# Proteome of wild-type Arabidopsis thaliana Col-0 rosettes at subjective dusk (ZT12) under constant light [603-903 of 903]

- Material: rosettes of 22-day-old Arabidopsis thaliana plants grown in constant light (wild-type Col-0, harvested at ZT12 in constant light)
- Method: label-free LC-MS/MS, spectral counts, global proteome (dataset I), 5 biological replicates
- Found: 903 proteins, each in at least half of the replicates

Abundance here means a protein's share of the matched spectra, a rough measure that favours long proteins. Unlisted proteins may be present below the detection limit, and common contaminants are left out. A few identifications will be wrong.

603. At2g27680 – NAD(P)-linked oxidoreductase superfamily protein; 0.034%, found in 4 of 5
604. CCT1 – T-complex protein 1 subunit alpha; 0.034%
605. BTF3 – Basic transcription factor 3; 0.034%, found in 4 of 5
606. CURT1B – Protein CURVATURE THYLAKOID 1B, chloroplastic; 0.034%
607. At4g10480 – Nascent polypeptide-associated complex subunit alpha-like protein 4; 0.034%, found in 4 of 5
608. RPL34A – Large ribosomal subunit protein eL34z; 0.034%
609. TUBB4 – Tubulin beta-4 chain; 0.034%
610. At1g70730 – Probable phosphoglucomutase, cytoplasmic 2; 0.034%, found in 4 of 5
611. DHAR3 – Glutathione S-transferase DHAR3, chloroplastic; 0.034%
612. SOX – Sulfite oxidase; 0.034%
613. SBP1 – Selenium-binding protein 1; 0.034%
614. At2g45180 – Bifunctional inhibitor/lipid-transfer protein/seed storage 2S albumin superfamily protein; 0.034%
615. At4g22485 – Bifunctional inhibitor/lipid-transfer protein/seed storage 2S albumin superfamily protein; 0.034%
616. GSTL3 – Glutathione S-transferase L3; 0.034%, found in 4 of 5
617. PRXIIF – Peroxiredoxin-2F, mitochondrial; 0.034%
618. At1g68590 – Small ribosomal subunit protein cS23z; 0.034%, found in 4 of 5
619. CYTC-1 – Cytochrome c-1; 0.034%
620. RRF – Ribosome-recycling factor, chloroplastic; 0.034%
621. RPL23AA – Large ribosomal subunit protein uL23z; 0.034%, found in 4 of 5
622. CAC3 – Acetyl-coenzyme A carboxylase carboxyl transferase subunit alpha, chloroplastic; 0.034%, found in 4 of 5
623. GLYR1 – Glyoxylate/succinic semialdehyde reductase 1; 0.034%, found in 4 of 5
624. LTPG1 – Non-specific lipid transfer protein GPI-anchored 1; 0.034%, found in 4 of 5
625. PAD1 – Proteasome subunit alpha type-7-A; 0.034%, found in 3 of 5
626. JAL34 – Jacalin-related lectin 34; 0.034%, found in 4 of 5
627. HEME1 – Uroporphyrinogen decarboxylase 1, chloroplastic; 0.034%, found in 4 of 5
628. RPS26B – Small ribosomal subunit protein eS26z; 0.034%, found in 4 of 5
629. GWD3 – Phosphoglucan, water dikinase, chloroplastic; 0.034%, found in 4 of 5
630. STIC2 – Nucleoid-associated protein At2g24020, chloroplastic; 0.034%, found in 4 of 5
631. PKP2 – Plastidial pyruvate kinase 2; 0.034%, found in 4 of 5
632. CAP1 – Cyclase-associated protein 1; 0.033%
633. CNX1 – Calnexin homolog 1; 0.033%, found in 4 of 5
634. RPS19C – Small ribosomal subunit protein eS19x; 0.033%, found in 4 of 5
635. SIR – Assimilatory sulfite reductase (ferredoxin), chloroplastic; 0.033%
636. At1g27090 – glycine-rich protein; 0.033%, found in 3 of 5
637. PBP1 – PYK10-binding protein 1; 0.033%, found in 3 of 5
638. OSCA3.1 – Hyperosmolality-gated Ca2+ permeable channel 3.1; 0.033%, found in 4 of 5
639. clpP1 – Chloroplastic ATP-dependent Clp protease proteolytic subunit 1; 0.033%, found in 4 of 5
640. NTR2 – Thioredoxin reductase 2; 0.033%, found in 4 of 5
641. ASP2 – Aspartate aminotransferase, cytoplasmic isozyme 1; 0.026%, found in 3 of 5
642. At3g12390 – Nascent polypeptide-associated complex subunit alpha-like protein 1; 0.026%, found in 3 of 5
643. TIF3F1 – Eukaryotic translation initiation factor 3 subunit F; 0.026%
644. OST48 – Dolichyl-diphosphooligosaccharide--protein glycosyltransferase 48 kDa subunit; 0.026%
645. GSH2 – Glutathione synthetase, chloroplastic; 0.026%
646. GDI1 – Guanosine nucleotide diphosphate dissociation inhibitor 1; 0.026%, found in 4 of 5
647. AT5G13420.1 – Aldolase-type TIM barrel family protein; 0.026%
648. RPS10A – Small ribosomal subunit protein eS10z; 0.026%
649. CSY4 – Citrate synthase 4, mitochondrial; 0.026%
650. RPL27C – Large ribosomal subunit protein eL27x; 0.026%, found in 4 of 5
651. THIC – Phosphomethylpyrimidine synthase, chloroplastic; 0.026%
652. At3g59780 – Rhodanese/Cell cycle control phosphatase superfamily protein; 0.026%
653. DJ1A – Protein DJ-1 homolog A; 0.026%
654. SEC31B – Protein transport protein SEC31 homolog B; 0.026%
655. RPL24A – Large ribosomal subunit protein eL24z; 0.026%
656. RPT1A – 26S proteasome regulatory subunit 7 homolog A; 0.026%
657. MP3 – Probable steroid-binding protein 3; 0.026%
658. BFRUCT4 – Acid beta-fructofuranosidase 4, vacuolar; 0.026%
659. AT2G34420.1 – photosystem II light harvesting complex gene B1B2; 0.026%
660. At5g07340 – Calnexin homolog 2; 0.026%, found in 3 of 5
661. VHA-a3 – V-type proton ATPase subunit a3; 0.026%, found in 3 of 5
662. GPX6 – Probable phospholipid hydroperoxide glutathione peroxidase 6, mitochondrial; 0.026%
663. CCT7 – T-complex protein 1 subunit eta; 0.026%
664. BGLU43 – Beta-glucosidase 43; 0.026%, found in 4 of 5
665. ALDH2C4 – Aldehyde dehydrogenase family 2 member C4; 0.026%, found in 4 of 5
666. At3g61870 – unknown protein; 0.026%, found in 4 of 5
667. SAM2 – S-adenosylmethionine synthase 2; 0.026%
668. DVR – Divinyl chlorophyllide a 8-vinyl-reductase, chloroplastic; 0.026%, found in 4 of 5
669. TSN2 – Ribonuclease TUDOR 2; 0.026%, found in 4 of 5
670. RCCR – Red chlorophyll catabolite reductase, chloroplastic; 0.025%, found in 4 of 5
671. DGR2 – Protein DUF642 L-GALACTONO-1,4-LACTONE-RESPONSIVE GENE 2; 0.025%
672. MPPalpha1 – Probable mitochondrial-processing peptidase subunit alpha-1, mitochondrial; 0.025%
673. RER4 – Protein RETICULATA-RELATED 4, chloroplastic; 0.025%
674. BIP2 – Heat shock 70 kDa protein BIP2; 0.025%
675. CYP37 – Peptidyl-prolyl cis-trans isomerase CYP37, chloroplastic; 0.025%
676. DXR – 1-deoxy-D-xylulose 5-phosphate reductoisomerase, chloroplastic; 0.025%
677. EMB3004 – Bifunctional 3-dehydroquinate dehydratase/shikimate dehydrogenase, chloroplastic; 0.025%, found in 4 of 5
678. RPN10 – 26S proteasome non-ATPase regulatory subunit 4 homolog; 0.025%, found in 4 of 5
679. UBA1 – Ubiquitin-activating enzyme E1 1; 0.025%
680. RPP3B – Large ribosomal subunit protein P3y; 0.025%, found in 4 of 5
681. rpl22 – Large ribosomal subunit protein uL22c; 0.025%, found in 4 of 5
682. At5g22580 – Stress-response A/B barrel domain-containing protein At5g22580; 0.025%, found in 4 of 5
683. FD1 – Ferredoxin-1, chloroplastic; 0.025%, found in 4 of 5
684. At3g49470 – Nascent polypeptide-associated complex subunit alpha-like protein 2; 0.025%, found in 4 of 5
685. RPS11A – Small ribosomal subunit protein uS17z; 0.025%, found in 4 of 5
686. AT1G03220.1 – Eukaryotic aspartyl protease family protein; 0.025%, found in 4 of 5
687. NRP1 – Nodulin-related protein 1; 0.025%, found in 4 of 5
688. MDAR2 – Monodehydroascorbate reductase 2; 0.025%, found in 4 of 5
689. RPS28A – Small ribosomal subunit protein eS28z/eS28y; 0.025%, found in 4 of 5
690. RPL32A – Large ribosomal subunit protein eL32z; 0.025%, found in 4 of 5
691. KEA1 – K(+) efflux antiporter 1, chloroplastic; 0.025%, found in 4 of 5
692. ndhA – NAD(P)H-quinone oxidoreductase subunit 1, chloroplastic; 0.025%, found in 4 of 5
693. BSD2 – Protein BUNDLE SHEATH DEFECTIVE 2, chloroplastic; 0.025%, found in 4 of 5
694. At5g38660 – acclimation of photosynthesis to environment; 0.025%, found in 3 of 5
695. SBT1.4 – Subtilisin-like protease SBT1.4; 0.025%, found in 3 of 5
696. At5g13850 – Nascent polypeptide-associated complex subunit alpha-like protein 3; 0.025%, found in 3 of 5
697. PURA – Adenylosuccinate synthetase, chloroplastic; 0.025%, found in 3 of 5
698. At5g40450 – unknown protein; 0.025%, found in 4 of 5
699. At4g12450 – unknown protein; 0.025%
700. FLA1 – Fasciclin-like arabinogalactan protein 1; 0.025%
701. At2g21530 – SMAD/FHA domain-containing protein; 0.025%
702. PIN1 – Peptidyl-prolyl cis-trans isomerase Pin1; 0.025%
703. At5g02940 – Putative ion channel POLLUX-like 1; 0.025%
704. RPS27D – Small ribosomal subunit protein eS27w; 0.025%
705. RPS10 – Small ribosomal subunit protein uS10c; 0.025%, found in 4 of 5
706. AT5G37360.1 – unknown protein; 0.025%
707. SUR1 – S-alkyl-thiohydroximate lyase SUR1; 0.025%
708. At2g40290 – Eukaryotic translation initiation factor 2 subunit alpha homolog; 0.025%
709. GRXS14 – Monothiol glutaredoxin-S14, chloroplastic; 0.025%
710. DBP – Remorin; 0.025%, found in 4 of 5
711. At5g24490 – 30S ribosomal protein, putative; 0.025%, found in 4 of 5
712. EMB86 – Alanine--tRNA ligase, chloroplastic/mitochondrial; 0.025%, found in 4 of 5
713. At2g26340 – unknown protein.; 0.025%
714. At5g16590 – Probable inactive receptor kinase At5g16590; 0.025%, found in 4 of 5
715. NUCL1 – Nucleolin 1; 0.025%
716. BCCP1 – Biotin carboxyl carrier protein of acetyl-CoA carboxylase 1, chloroplastic; 0.025%, found in 4 of 5
717. EMB1027 – Arginine--tRNA ligase, chloroplastic/mitochondrial; 0.025%
718. At5g08300 – Succinate--CoA ligase [ADP-forming] subunit alpha-1, mitochondrial; 0.025%
719. PRF2 – Profilin-2; 0.025%
720. PSB28 – Photosystem II reaction center PSB28 protein, chloroplastic; 0.025%
721. APXS – L-ascorbate peroxidase S, chloroplastic/mitochondrial; 0.025%
722. At4g22670 – FAM10 family protein At4g22670; 0.025%, found in 4 of 5
723. At4g39970 – Haloacid dehalogenase-like hydrolase domain-containing protein At4g39970; 0.025%
724. ATJ3 – Chaperone protein dnaJ 3; 0.025%
725. AT3G46430.1 – unknown protein; 0.025%
726. RHON1 – Rho-N domain-containing protein 1, chloroplastic; 0.025%
727. QCR9 – Cytochrome b-c1 complex subunit 9, mitochondrial; 0.025%
728. petD – Cytochrome b6-f complex subunit 4; 0.025%
729. CARB – Carbamoyl phosphate synthase arginine-specific large chain, chloroplastic; 0.025%, found in 3 of 5
730. ACP4 – Acyl carrier protein 4, chloroplastic; 0.025%, found in 3 of 5
731. MPA1 – Puromycin-sensitive aminopeptidase; 0.025%, found in 3 of 5
732. AIR12 – Auxin-induced in root cultures protein 12; 0.025%, found in 3 of 5
733. RPL32B – Large ribosomal subunit protein eL32y; 0.025%, found in 3 of 5
734. YchF1 – Obg-like ATPase 1; 0.025%, found in 3 of 5
735. At1g36280 – L-Aspartase-like family protein; 0.025%, found in 3 of 5
736. DRP2B – Dynamin-2B; 0.025%, found in 3 of 5
737. BAM3 – Beta-amylase 3, chloroplastic; 0.025%, found in 3 of 5
738. CRT1 – Calreticulin-1; 0.025%, found in 4 of 5
739. IPMS1 – 2-isopropylmalate synthase 1, chloroplastic; 0.025%, found in 4 of 5
740. PIP2-6 – Probable aquaporin PIP2-6; 0.025%, found in 4 of 5
741. CPN10 – 10 kDa chaperonin, mitochondrial; 0.025%, found in 4 of 5
742. PGD3 – 6-phosphogluconate dehydrogenase, decarboxylating 3, chloroplastic; 0.025%, found in 4 of 5
743. TIF3I1 – Eukaryotic translation initiation factor 3 subunit I; 0.025%, found in 4 of 5
744. EMB2761 – Threonine--tRNA ligase, chloroplastic/mitochondrial 2; 0.025%, found in 4 of 5
745. AT3G28290.1 – Protein of unknown function (DUF677); 0.025%, found in 4 of 5
746. At1g04170 – protein-synthesizing GTPase; 0.025%, found in 4 of 5
747. RPS24B – Small ribosomal subunit protein eS24y; 0.025%, found in 4 of 5
748. TOC75-3 – Protein TOC75-3, chloroplastic; 0.025%, found in 4 of 5
749. ndhH – NAD(P)H-quinone oxidoreductase subunit H, chloroplastic; 0.025%, found in 4 of 5
750. rpl16 – Large ribosomal subunit protein uL16c; 0.025%, found in 3 of 5
751. PHB4 – Prohibitin-4, mitochondrial; 0.025%, found in 3 of 5
752. RPL13 – Large ribosomal subunit protein uL13c; 0.025%, found in 4 of 5
753. At5g06060 – Tropinone reductase homolog At5g06060; 0.025%, found in 4 of 5
754. CCT2 – T-complex protein 1 subunit beta; 0.025%, found in 4 of 5
755. At3g23600 – alpha/beta-Hydrolases superfamily protein; 0.025%, found in 4 of 5
756. At5g27470 – Serine--tRNA ligase, cytoplasmic; 0.025%, found in 4 of 5
757. UEV1D – Ubiquitin-conjugating enzyme E2 variant 1D; 0.025%, found in 4 of 5
758. APX3 – L-ascorbate peroxidase 3; 0.025%, found in 4 of 5
759. GSL-OH – Probable 2-oxoacid dependent dioxygenase; 0.025%, found in 4 of 5
760. ACO4 – 1-aminocyclopropane-1-carboxylate oxidase 4; 0.025%, found in 4 of 5
761. At1g58270 – TRAF-like family protein; 0.025%, found in 4 of 5
762. COX6B-1 – Cytochrome c oxidase subunit 6b-1; 0.025%, found in 4 of 5
763. METK3 – S-adenosylmethionine synthase 3; 0.025%, found in 4 of 5
764. GLX1 – Lactoylglutathione lyase GLX1; 0.025%, found in 4 of 5
765. ECT2 – YTH domain-containing protein ECT2; 0.025%, found in 4 of 5
766. At1g18070 – Translation elongation factor EF1A/initiation factor IF2gamma family protein; 0.025%, found in 4 of 5
767. At4g24930 – Thylakoid lumenal 17.9 kDa protein, chloroplastic; 0.025%, found in 4 of 5
768. AKHSDH1 – Bifunctional aspartokinase/homoserine dehydrogenase 1, chloroplastic; 0.025%, found in 4 of 5
769. DRP2A – Dynamin-2A; 0.025%, found in 4 of 5
770. accD – Acetyl-coenzyme A carboxylase carboxyl transferase subunit beta, chloroplastic; 0.025%, found in 4 of 5
771. At1g75280 – Isoflavone reductase homolog P3; 0.025%, found in 4 of 5
772. RABD2C – Ras-related protein RABD2c; 0.025%, found in 4 of 5
773. At5g48220 – Aldolase-type TIM barrel family protein; 0.025%, found in 4 of 5
774. LIL3.1 – Light-harvesting complex-like protein 3 isotype 1, chloroplastic; 0.025%, found in 4 of 5
775. RPN8B – 26S proteasome non-ATPase regulatory subunit 7 homolog B; 0.025%, found in 4 of 5
776. At4g10300 – RmlC-like cupins superfamily protein; 0.025%, found in 4 of 5
777. At2g30930 – unknown protein; 0.025%, found in 4 of 5
778. SGT1B – Protein SGT1 homolog B; 0.025%, found in 4 of 5
779. GRF4 – 14-3-3-like protein GF14 phi; 0.025%, found in 4 of 5
780. LAP2 – Leucine aminopeptidase 2, chloroplastic; 0.025%, found in 4 of 5
781. APM1 – Aminopeptidase M1; 0.025%, found in 4 of 5
782. BCCP2 – Biotin carboxyl carrier protein of acetyl-CoA carboxylase 2, chloroplastic; 0.025%, found in 4 of 5
783. RABG3B – Ras-related protein RABG3b; 0.025%, found in 4 of 5
784. PHS1 – Alpha-glucan phosphorylase 1; 0.025%, found in 4 of 5
785. At2g14880 – SWIB/MDM2 domain superfamily protein; 0.025%, found in 4 of 5
786. RPS16-1 – Small ribosomal subunit protein bS16cy; 0.025%, found in 4 of 5
787. RACK1B – Small ribosomal subunit protein RACK1y; 0.025%, found in 4 of 5
788. AT2G37620.1; 0.025%, found in 4 of 5
789. ASPG1 – Protein ASPARTIC PROTEASE IN GUARD CELL 1; 0.025%, found in 4 of 5
790. ASP3 – Aspartate aminotransferase 3, chloroplastic; 0.025%, found in 3 of 5
791. At2g10940 – Bifunctional inhibitor/lipid-transfer protein/seed storage 2S albumin superfamily protein; 0.025%, found in 3 of 5
792. PER34 – Peroxidase 34; 0.025%, found in 3 of 5
793. PYRE-F – Uridine 5'-monophosphate synthase; 0.025%, found in 3 of 5
794. RABA4A – Ras-related protein RABA4a; 0.025%, found in 3 of 5
795. At2g40660 – Nucleic acid-binding, OB-fold-like protein; 0.025%, found in 3 of 5
796. AT1G15140.1 – FAD/NAD(P)-binding oxidoreductase; 0.025%, found in 3 of 5
797. At3g13930 – Dihydrolipoyllysine-residue acetyltransferase component 2 of pyruvate dehydrogenase complex, mitochondrial; 0.025%, found in 3 of 5
798. CYN – Cyanate hydratase; 0.025%, found in 3 of 5
799. At3g58140 – Phenylalanine--tRNA ligase, chloroplastic/mitochondrial; 0.017%, found in 3 of 5
800. At5g66530 – Galactose mutarotase-like superfamily protein; 0.017%, found in 3 of 5
801. At5g13450 – ATP synthase subunit O, mitochondrial; 0.017%, found in 3 of 5
802. psbF – Cytochrome b559 subunit beta; 0.017%, found in 3 of 5
803. PFP-ALPHA1 – Pyrophosphate--fructose 6-phosphate 1-phosphotransferase subunit alpha 1; 0.017%, found in 3 of 5
804. DPE2 – 4-alpha-glucanotransferase DPE2; 0.017%, found in 3 of 5
805. At1g73230 – Nascent polypeptide-associated complex subunit beta; 0.017%, found in 3 of 5
806. CCT5 – T-complex protein 1 subunit epsilon; 0.017%, found in 3 of 5
807. AT5G19820.1 – ARM repeat superfamily protein; 0.017%, found in 3 of 5
808. ACO1 – Aconitate hydratase 1; 0.017%, found in 3 of 5
809. At1g77060 – Carboxyvinyl-carboxyphosphonate phosphorylmutase, chloroplastic; 0.017%, found in 3 of 5
810. At3g62120 – Proline--tRNA ligase, cytoplasmic; 0.017%, found in 3 of 5
811. RHM2/RHM1 – Trifunctional UDP-glucose 4,6-dehydratase/UDP-4-keto-6-deoxy-D-glucose 3,5-epimerase/UDP-4-keto-L-rhamnose-reductase RHM2; 0.017%, found in 3 of 5
812. GAMMACA2 – Gamma carbonic anhydrase 2, mitochondrial; 0.017%, found in 3 of 5
813. SAM1 – S-adenosylmethionine synthase 1; 0.017%, found in 3 of 5
814. RABE1E – Ras-related protein RABE1e; 0.017%, found in 3 of 5
815. At1g78850 – EP1-like glycoprotein 3; 0.017%, found in 3 of 5
816. FTSH8 – ATP-dependent zinc metalloprotease FTSH 8, chloroplastic; 0.017%, found in 3 of 5
817. PNSL4 – Photosynthetic NDH subunit of lumenal location 4, chloroplastic; 0.017%, found in 3 of 5
818. At4g28440 – Uncharacterized protein At4g28440; 0.017%, found in 3 of 5
819. RGGA – RGG repeats nuclear RNA binding protein A; 0.017%, found in 3 of 5
820. EMB1467 – NADH dehydrogenase [ubiquinone] iron-sulfur protein 1, mitochondrial; 0.017%, found in 3 of 5
821. ACA4 – Calcium-transporting ATPase 4, plasma membrane-type; 0.017%, found in 3 of 5
822. NAI2 – TSA1-like protein; 0.017%, found in 3 of 5
823. AMY3 – Alpha-amylase 3, chloroplastic; 0.017%, found in 3 of 5
824. GLYK – D-glycerate 3-kinase, chloroplastic; 0.017%, found in 3 of 5
825. rps19 – Small ribosomal subunit protein uS19c; 0.017%, found in 3 of 5
826. TPT – Triose phosphate/phosphate translocator TPT, chloroplastic; 0.017%, found in 3 of 5
827. CLPT1 – ATP-dependent Clp protease ATP-binding subunit CLPT1, chloroplastic; 0.017%, found in 3 of 5
828. ASP1 – Aspartate aminotransferase, mitochondrial; 0.017%, found in 3 of 5
829. SYNC1 – Asparagine--tRNA ligase, cytoplasmic 1; 0.017%, found in 3 of 5
830. AER – NADPH-dependent oxidoreductase 2-alkenal reductase; 0.017%, found in 3 of 5
831. At1g42960 – expressed protein localized to the inner membrane of the chloroplast.; 0.017%, found in 3 of 5
832. GLYR2 – Glyoxylate/succinic semialdehyde reductase 2, chloroplastic; 0.017%, found in 3 of 5
833. LLP – Lectin-like protein; 0.017%, found in 3 of 5
834. CYP19-3 – Peptidyl-prolyl cis-trans isomerase CYP19-3; 0.017%, found in 3 of 5
835. UGT74B1 – UDP-glycosyltransferase 74B1; 0.017%, found in 3 of 5
836. UPP – Uracil phosphoribosyltransferase, chloroplastic; 0.017%, found in 3 of 5
837. FLU – Protein FLUORESCENT IN BLUE LIGHT, chloroplastic; 0.017%, found in 3 of 5
838. RPS3AB – Small ribosomal subunit protein eS1y; 0.017%, found in 3 of 5
839. HSP70-10 – Heat shock 70 kDa protein 10, mitochondrial; 0.017%, found in 3 of 5
840. RPL13AB – Large ribosomal subunit protein uL13y; 0.017%, found in 3 of 5
841. CLPR1 – ATP-dependent Clp protease proteolytic subunit-related protein 1, chloroplastic; 0.017%, found in 3 of 5
842. HS1 – Stress-response A/B barrel domain-containing protein HS1; 0.017%, found in 3 of 5
843. NMT3 – Phosphoethanolamine N-methyltransferase 3; 0.017%, found in 3 of 5
844. FOLD2 – Bifunctional protein FolD 2; 0.017%, found in 3 of 5
845. P5CSA – Delta-1-pyrroline-5-carboxylate synthase A; 0.017%, found in 3 of 5
846. rps7-A – Small ribosomal subunit protein uS7cz/uS7cy; 0.017%, found in 3 of 5
847. AHASS1 – Acetolactate synthase small subunit 1, chloroplastic; 0.017%, found in 3 of 5
848. GLN1-3 – Glutamine synthetase cytosolic isozyme 1-3; 0.017%, found in 3 of 5
849. AT1G09180.1 – secretion-associated RAS super family 1; 0.017%, found in 3 of 5
850. MES2 – Methylesterase 2; 0.017%, found in 3 of 5
851. ERD10 – Dehydrin ERD10; 0.017%, found in 3 of 5
852. ndhK – NAD(P)H-quinone oxidoreductase subunit K, chloroplastic; 0.017%, found in 3 of 5
853. At2g30695 – FUNCTIONS IN: molecular_function unknown; 0.017%, found in 3 of 5
854. GEP – Probable glutamyl endopeptidase, chloroplastic; 0.017%, found in 3 of 5
855. AT3G44100.1 – MD-2-related lipid recognition domain-containing protein; 0.017%, found in 3 of 5
856. At4g27700 – Rhodanese-like domain-containing protein 14, chloroplastic; 0.017%, found in 3 of 5
857. RPL28C – Large ribosomal subunit protein eL28y; 0.017%, found in 3 of 5
858. SKU5 – Monocopper oxidase-like protein SKU5; 0.017%, found in 3 of 5
859. CLPP6 – ATP-dependent Clp protease proteolytic subunit 6, chloroplastic; 0.017%, found in 3 of 5
860. AGD9 – Probable ADP-ribosylation factor GTPase-activating protein AGD9; 0.017%, found in 3 of 5
861. At2g35010 – Thioredoxin O1, mitochondrial; 0.017%, found in 3 of 5
862. GRXS16 – Bifunctional monothiol glutaredoxin-S16, chloroplastic; 0.017%, found in 3 of 5
863. CP31B – RNA-binding protein CP31B, chloroplastic; 0.017%, found in 3 of 5
864. BXL4 – Beta-D-xylosidase 4; 0.017%, found in 3 of 5
865. TOC33 – Translocase of chloroplast 33, chloroplastic; 0.017%, found in 3 of 5
866. At3g55410 – 2-oxoglutarate dehydrogenase, E1 component; 0.017%, found in 3 of 5
867. SEC10a – Exocyst complex component SEC10a; 0.017%, found in 3 of 5
868. PPC1 – Phosphoenolpyruvate carboxylase 1; 0.017%, found in 3 of 5
869. TIP2-1 – Aquaporin TIP2-1; 0.017%, found in 3 of 5
870. AOC1 – Allene oxide cyclase 1, chloroplastic; 0.017%, found in 3 of 5
871. ZDS1 – Zeta-carotene desaturase, chloroplastic/chromoplastic; 0.017%, found in 3 of 5
872. At2g18110 – Elongation factor 1-delta 2; 0.017%, found in 3 of 5
873. At4g15545 – Uncharacterized protein At4g15545; 0.017%, found in 3 of 5
874. SQD1 – UDP-sulfoquinovose synthase, chloroplastic; 0.017%, found in 3 of 5
875. At3g63540 – Thylakoid lumenal 19 kDa protein, chloroplastic; 0.017%, found in 3 of 5
876. SPDSYN1 – Spermidine synthase 1; 0.017%, found in 3 of 5
877. ACBP6 – Acyl-CoA-binding domain-containing protein 6; 0.017%, found in 3 of 5
878. APG3 – Peptide chain release factor APG3, chloroplastic; 0.017%, found in 3 of 5
879. RPL17 – Large ribosomal subunit protein bL17c; 0.017%, found in 3 of 5
880. BGAL1 – Beta-galactosidase 1; 0.017%, found in 3 of 5
881. At5g47030 – ATP synthase subunit delta', mitochondrial; 0.017%, found in 3 of 5
882. TIC55 – Protein TIC 55, chloroplastic; 0.017%, found in 3 of 5
883. HISN8 – Histidinol dehydrogenase, chloroplastic; 0.017%, found in 3 of 5
884. FQR1 – NAD(P)H dehydrogenase (quinone) FQR1; 0.017%, found in 3 of 5
885. CML10 – Calmodulin-like protein 10; 0.017%, found in 3 of 5
886. AT1G48860.1 – RNA 3'-terminal phosphate cyclase/enolpyruvate transferase, alpha/beta; 0.017%, found in 3 of 5
887. RPL35A – Large ribosomal subunit protein uL29z; 0.017%, found in 3 of 5
888. PATL4 – Patellin-4; 0.017%, found in 3 of 5
889. GATA – Glutamyl-tRNA(Gln) amidotransferase subunit A, chloroplastic/mitochondrial; 0.017%, found in 3 of 5
890. HCF173 – Protein HIGH CHLOROPHYLL FLUORESCENCE PHENOTYPE 173, chloroplastic; 0.017%, found in 3 of 5
891. At4g09670 – Uncharacterized oxidoreductase At4g09670; 0.017%, found in 3 of 5
892. ACO2 – Aconitate hydratase 2, mitochondrial; 0.017%, found in 3 of 5
893. At1g14810 – semialdehyde dehydrogenase family protein; 0.017%, found in 3 of 5
894. RPS12C – Small ribosomal subunit protein eS12y; 0.017%, found in 3 of 5
895. CLPB3 – Chaperone protein ClpB3, chloroplastic; 0.017%, found in 3 of 5
896. UGP1 – UTP--glucose-1-phosphate uridylyltransferase 1; 0.017%, found in 3 of 5
897. ML3 – MD-2-related lipid-recognition protein 3; 0.017%, found in 3 of 5
898. At5g24165 – unknown protein; 0.017%, found in 3 of 5
899. RPS10B – Small ribosomal subunit protein eS10y; 0.017%, found in 3 of 5
900. TIL – Temperature-induced lipocalin-1; 0.017%, found in 3 of 5
901. At1g70820 – phosphoglucomutase, putative / glucose phosphomutase, putative; 0.017%, found in 3 of 5
902. STR16 – Thiosulfate sulfurtransferase 16, chloroplastic; 0.017%, found in 3 of 5
903. PGD2 – 6-phosphogluconate dehydrogenase, decarboxylating 2; 0.017%, found in 3 of 5